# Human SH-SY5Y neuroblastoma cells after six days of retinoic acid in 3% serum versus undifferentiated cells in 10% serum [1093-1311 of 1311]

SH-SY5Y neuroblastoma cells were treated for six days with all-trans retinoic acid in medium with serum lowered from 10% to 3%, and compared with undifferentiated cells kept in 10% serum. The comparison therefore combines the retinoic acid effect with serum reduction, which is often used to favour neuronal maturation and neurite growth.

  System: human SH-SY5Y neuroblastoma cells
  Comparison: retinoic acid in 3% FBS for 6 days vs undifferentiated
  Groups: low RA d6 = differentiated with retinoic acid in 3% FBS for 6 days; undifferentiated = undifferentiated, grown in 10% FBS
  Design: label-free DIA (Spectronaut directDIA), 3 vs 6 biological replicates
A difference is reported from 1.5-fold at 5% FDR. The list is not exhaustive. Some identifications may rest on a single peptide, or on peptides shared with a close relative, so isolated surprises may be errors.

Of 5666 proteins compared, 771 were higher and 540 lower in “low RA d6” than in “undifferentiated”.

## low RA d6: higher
gene,protein,fold
NSMCE3,Non-structural maintenance of chromosomes element 3 homolog,1.8×
CTSA,Lysosomal protective protein,1.8×
DNAJC10,DnaJ homolog subfamily C member 10,1.8×
EMC2,ER membrane protein complex subunit 2,1.8×
CHID1,Chitinase domain-containing protein 1,1.8×
ETFDH,"Electron transfer flavoprotein-ubiquinone oxidoreductase, mitochondrial",1.8×
RTN3,Reticulon-3,1.8×
NIPBL,Nipped-B-like protein,1.8×
LRRC8A,Volume-regulated anion channel subunit LRRC8A,1.8×
HINT3,Adenosine 5'-monophosphoramidase HINT3,1.8×
SURF1,Surfeit locus protein 1,1.8×
HADHA,"Trifunctional enzyme subunit alpha, mitochondrial",1.8×
FKBP2,Peptidyl-prolyl cis-trans isomerase FKBP2,1.8×
CD151,CD151 antigen,1.8×
ARL1,ADP-ribosylation factor-like protein 1,1.8×
CPT2,"Carnitine O-palmitoyltransferase 2, mitochondrial",1.8×
NDRG1,Protein NDRG1,1.8×
NBEA,Neurobeachin,1.8×
IMMT,MICOS complex subunit MIC60,1.8×
POFUT2,GDP-fucose protein O-fucosyltransferase 2,1.8×
ACSL4,Long-chain-fatty-acid--CoA ligase 4,1.8×
STXBP1,Syntaxin-binding protein 1,1.8×
VAPB,Vesicle-associated membrane protein-associated protein B/C,1.8×
TES,Testin,1.8×
KBTBD11,Kelch repeat and BTB domain-containing protein 11,1.7×
MADD,MAP kinase-activating death domain protein,1.7×
RAB39B,Ras-related protein Rab-39B,1.7×
FECH,"Ferrochelatase, mitochondrial",1.7×
ATAD1,Outer mitochondrial transmembrane helix translocase,1.7×
PHB2,Prohibitin-2,1.7×
SEC61B,Protein transport protein Sec61 subunit beta,1.7×
FAM169A,Soluble lamin-associated protein of 75 kDa,1.7×
CHMP1B,Charged multivesicular body protein 1b,1.7×
MTCL2,Microtubule cross-linking factor 2,1.7×
PCYOX1,Prenylcysteine oxidase 1,1.7×
PRCP,Lysosomal Pro-X carboxypeptidase,1.7×
CLIP2,CAP-Gly domain-containing linker protein 2,1.7×
GSTZ1,Maleylacetoacetate isomerase,1.7×
GOLGA2,Golgin subfamily A member 2,1.7×
OCRL,Inositol polyphosphate 5-phosphatase OCRL,1.7×
HAGH,"Hydroxyacylglutathione hydrolase, mitochondrial",1.7×
ATP5F1C,"ATP synthase F(1) complex subunit gamma, mitochondrial",1.7×
YIPF4,Protein YIPF4,1.7×
CIT,Citron Rho-interacting kinase,1.7×
UQCRFS1,"Cytochrome b-c1 complex subunit Rieske, mitochondrial",1.7×
PBX3,Pre-B-cell leukemia transcription factor 3,1.7×
MRPL14,Large ribosomal subunit protein uL14m,1.7×
UBXN4,UBX domain-containing protein 4,1.7×
PIK3C2A,Phosphatidylinositol 4-phosphate 3-kinase C2 domain-containing subunit alpha,1.7×
FOXRED1,FAD-dependent oxidoreductase domain-containing protein 1,1.7×
NLGN4X/NLGN4Y,"Neuroligin-4, X-linked",1.7×
DNAJC13,DnaJ homolog subfamily C member 13,1.7×
BEND5,BEN domain-containing protein 5,1.7×
VAPA,Vesicle-associated membrane protein-associated protein A,1.7×
RALB,Ras-related protein Ral-B,1.7×
VAT1,Synaptic vesicle membrane protein VAT-1 homolog,1.7×
CYRIB,CYFIP-related Rac1 interactor B,1.7×
ARF6,ADP-ribosylation factor 6,1.7×
YIPF3,Protein YIPF3,1.7×
MRPL58,Large ribosomal subunit protein mL62,1.7×
XPNPEP1,Xaa-Pro aminopeptidase 1,1.7×
NRXN1,Neurexin-1,1.7×
GTPBP3,"5-taurinomethyluridine-[tRNA] synthase subunit GTPB3, mitochondrial",1.7×
RAP1B,Ras-related protein Rap-1b,1.7×
BDH1,"D-beta-hydroxybutyrate dehydrogenase, mitochondrial",1.7×
HYOU1,Hypoxia up-regulated protein 1,1.7×
MAPT,Microtubule-associated protein,1.7×
NEDD4L,E3 ubiquitin-protein ligase NEDD4-like,1.7×
BPGM,Bisphosphoglycerate mutase,1.7×
NDUFV2,"NADH dehydrogenase [ubiquinone] flavoprotein 2, mitochondrial",1.7×
ANTXR1,Anthrax toxin receptor 1,1.7×
RRAGB/RRAGA,Ras-related GTP-binding protein B,1.7×
CADM1,Cell adhesion molecule 1,1.7×
PRKAA1,5'-AMP-activated protein kinase catalytic subunit alpha-1,1.7×
SCML2,Sex comb on midleg-like protein 2,1.7×
VTI1A,Vesicle transport through interaction with t-SNAREs homolog 1A,1.7×
PPIP5K2,Inositol hexakisphosphate and diphosphoinositol-pentakisphosphate kinase 2,1.7×
STRIP1,Striatin-interacting protein 1,1.7×
PTGR1,Prostaglandin reductase 1,1.7×
SIN3A,Paired amphipathic helix protein Sin3a,1.7×
PIP5K1A,Phosphatidylinositol 4-phosphate 5-kinase type-1 alpha,1.7×
DLST,"Dihydrolipoyllysine-residue succinyltransferase component of 2-oxoglutarate dehydrogenase complex, mitochondrial",1.7×
AKAP8L,A-kinase anchor protein 8-like,1.7×
NDUFA8,NADH dehydrogenase [ubiquinone] 1 alpha subcomplex subunit 8,1.7×
NR2C2,Nuclear receptor subfamily 2 group C member 2,1.7×
SLC35B2,Adenosine 3'-phospho 5'-phosphosulfate transporter 1,1.7×
BAX,Apoptosis regulator BAX,1.7×
AP2A2,AP-2 complex subunit alpha-2,1.7×
CLCN7,H(+)/Cl(-) exchange transporter 7,1.7×
QPRT,Nicotinate-nucleotide pyrophosphorylase [carboxylating],1.7×
GLB1,Beta-galactosidase,1.7×
SPCS3,Signal peptidase complex subunit 3,1.7×
TMED5,Transmembrane emp24 domain-containing protein 5,1.6×
ACOT13,Acyl-coenzyme A thioesterase 13,1.6×
NDUFA10,"NADH dehydrogenase [ubiquinone] 1 alpha subcomplex subunit 10, mitochondrial",1.6×
DUSP3,Dual specificity protein phosphatase 3,1.6×
TOMM20,Mitochondrial import receptor subunit TOM20 homolog,1.6×
SNCA,Alpha-synuclein,1.6×
UNK,RING finger protein unkempt homolog,1.6×
MAVS,Mitochondrial antiviral-signaling protein,1.6×
JAM3,Junctional adhesion molecule C,1.6×
RAB33A,Ras-related protein Rab-33A,1.6×
GNB2,Guanine nucleotide-binding protein G(I)/G(S)/G(T) subunit beta-2,1.6×
CTSB,Cathepsin B,1.6×
MICOS13,MICOS complex subunit MIC13,1.6×
TOM1,Target of Myb1 membrane trafficking protein,1.6×
NCLN,BOS complex subunit NCLN,1.6×
POGLUT1,Protein O-glucosyltransferase 1,1.6×
CAP2,Adenylyl cyclase-associated protein 2,1.6×
PPP1R13L,RelA-associated inhibitor,1.6×
ATP6V1C1,V-type proton ATPase subunit C 1,1.6×
MINPP1,Multiple inositol polyphosphate phosphatase 1,1.6×
RAB22A,Ras-related protein Rab-22A,1.6×
HARS2,"Histidine--tRNA ligase, mitochondrial",1.6×
UQCRH,"Cytochrome b-c1 complex subunit 6, mitochondrial",1.6×
NAXD,ATP-dependent (S)-NAD(P)H-hydrate dehydratase,1.6×
TOP2A,DNA topoisomerase 2-alpha,1.6×
GBA1,Lysosomal acid glucosylceramidase,1.6×
GAB2,GRB2-associated-binding protein 2,1.6×
KIFC1,Kinesin-like protein KIFC1,1.6×
SIRT5,"NAD-dependent protein deacylase sirtuin-5, mitochondrial",1.6×
HDAC6,Protein deacetylase HDAC6,1.6×
TM9SF4,Transmembrane 9 superfamily member 4,1.6×
TP53BP1,TP53-binding protein 1,1.6×
COX7A2,"Cytochrome c oxidase subunit 7A2, mitochondrial",1.6×
ERLEC1,Endoplasmic reticulum lectin 1,1.6×
HRAS,GTPase HRas,1.6×
PBX1,Pre-B-cell leukemia transcription factor 1,1.6×
EMC4,ER membrane protein complex subunit 4,1.6×
PIGT,GPI-anchor transamidase component PIGT,1.6×
LGALS3BP,Galectin-3-binding protein,1.6×
KIF23,Kinesin-like protein KIF23,1.6×
MAP2,Microtubule-associated protein 2,1.6×
EPB41L5,Band 4.1-like protein 5,1.6×
MFN2,Mitofusin-2,1.6×
OARD1,ADP-ribose glycohydrolase OARD1,1.6×
RMDN1,Regulator of microtubule dynamics protein 1,1.6×
TGIF2LX,Homeobox protein TGIF2LX,1.6×
PLD3,5'-3' exonuclease PLD3,1.6×
PRPF6,Pre-mRNA-processing factor 6,1.6×
UBR4,E3 ubiquitin-protein ligase UBR4,1.6×
IGSF3,Immunoglobulin superfamily member 3,1.6×
ATP2C1,Calcium-transporting ATPase type 2C member 1,1.6×
QSOX2,Sulfhydryl oxidase 2,1.6×
HTRA2,"Serine protease HTRA2, mitochondrial",1.6×
CLCC1,Chloride channel CLIC-like protein 1,1.6×
CTNNA1,Catenin alpha-1,1.6×
ATP6V0A1,V-type proton ATPase 116 kDa subunit a 1,1.6×
DNASE2,Deoxyribonuclease-2-alpha,1.6×
ACYP1,Acylphosphatase-1,1.6×
GCA,Grancalcin,1.6×
CCS,Copper chaperone for superoxide dismutase,1.6×
UGGT1,UDP-glucose:glycoprotein glucosyltransferase 1,1.6×
LGALS1,Galectin-1,1.6×
DPP7,Dipeptidyl peptidase 2,1.6×
TRAPPC11,Trafficking protein particle complex subunit 11,1.6×
FDFT1,Squalene synthase,1.6×
STX6,Syntaxin-6,1.6×
DNAJB11,DnaJ homolog subfamily B member 11,1.6×
SH3BGRL3,SH3 domain-binding glutamic acid-rich-like protein 3,1.6×
ZSWIM8,Zinc finger SWIM domain-containing protein 8,1.6×
UFL1,E3 UFM1-protein ligase 1,1.6×
NACAD,NAC-alpha domain-containing protein 1,1.6×
YIF1A,Protein YIF1A,1.6×
FKBP8,Peptidyl-prolyl cis-trans isomerase FKBP8,1.6×
CTDSPL2,CTD small phosphatase-like protein 2,1.6×
DNAJC11,DnaJ homolog subfamily C member 11,1.6×
TMED2,Transmembrane emp24 domain-containing protein 2,1.6×
IQGAP1,Ras GTPase-activating-like protein IQGAP1,1.6×
FMNL2,Formin-like protein 2,1.6×
POLRMT,"DNA-directed RNA polymerase, mitochondrial",1.6×
FARP1,"FERM, ARHGEF and pleckstrin domain-containing protein 1",1.6×
GORASP1,Golgi reassembly-stacking protein 1,1.6×
ARF5,ADP-ribosylation factor 5,1.6×
TOP2B,DNA topoisomerase 2-beta,1.6×
CDC42BPB,Serine/threonine-protein kinase MRCK beta,1.6×
MAPRE3,Microtubule-associated protein RP/EB family member 3,1.6×
NADK2,"NAD kinase 2, mitochondrial",1.6×
ASMTL,Probable bifunctional dTTP/UTP pyrophosphatase/methyltransferase protein,1.6×
ELAVL2,ELAV-like protein 2,1.5×
SRR,Serine racemase,1.5×
PCYT2,Ethanolamine-phosphate cytidylyltransferase,1.5×
ATPAF2,ATP synthase mitochondrial F1 complex assembly factor 2,1.5×
GAA,Lysosomal alpha-glucosidase,1.5×
ADD1,Alpha-adducin,1.5×
EI24,Etoposide-induced protein 2.4 homolog,1.5×
SUCLA2,"Succinate--CoA ligase [ADP-forming] subunit beta, mitochondrial",1.5×
TAOK1,Serine/threonine-protein kinase TAO1,1.5×
RAB2B,Ras-related protein Rab-2B,1.5×
SRP54,Signal recognition particle subunit SRP54,1.5×
PRKD2,Serine/threonine-protein kinase D2,1.5×
B3GAT3,Galactosylgalactosylxylosylprotein 3-beta-glucuronosyltransferase 3,1.5×
GNAO1,Guanine nucleotide-binding protein G(o) subunit alpha,1.5×
EHBP1L1,EH domain-binding protein 1-like protein 1,1.5×
GPX7,Glutathione peroxidase 7,1.5×
CD59,CD59 glycoprotein,1.5×
MEIS1,Homeobox protein Meis1,1.5×
BCHE,Cholinesterase,1.5×
OPA1,"Dynamin-like GTPase OPA1, mitochondrial",1.5×
E9PSI1,Transmembrane 9 superfamily member,1.5×
PDIA4,Protein disulfide-isomerase A4,1.5×
CDK5RAP2,CDK5 regulatory subunit-associated protein 2,1.5×
NECAP1,Adaptin ear-binding coat-associated protein 1,1.5×
ARHGEF40,Rho guanine nucleotide exchange factor 40,1.5×
RAB2A,Ras-related protein Rab-2A,1.5×
ABHD11,sn-1-specific diacylglycerol lipase ABHD11,1.5×
ERP44,Endoplasmic reticulum resident protein 44,1.5×
MYO18A,Unconventional myosin-XVIIIa,1.5×
RCN2,Reticulocalbin-2,1.5×
OGA,Protein O-GlcNAcase,1.5×
RP2,Protein XRP2,1.5×
TRAPPC3,Trafficking protein particle complex subunit 3,1.5×
SUGP2,SURP and G-patch domain-containing protein 2,1.5×
FHIP2A,FHF complex subunit HOOK interacting protein 2A,1.5×
GNS,N-acetylglucosamine-6-sulfatase,1.5×
RUFY3,Protein RUFY3,1.5×
SAR1A,Small COPII coat GTPase SAR1A,1.5×
CIRBP,Cold-inducible RNA-binding protein,1.5×
POLR2B,DNA-directed RNA polymerase II subunit RPB2,1.5×